## si:dkey-95h12.1 (Si:dkey-95h12.1), Danio rerio

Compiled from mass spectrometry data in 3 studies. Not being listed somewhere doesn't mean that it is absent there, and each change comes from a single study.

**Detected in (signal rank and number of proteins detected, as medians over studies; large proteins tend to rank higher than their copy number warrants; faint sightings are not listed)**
larval trunk: rank 2500 of 5700 (1 study)
embryo: rank 3600 of 7700 (1 study)
larva: rank 3900 of 6000 (1 study)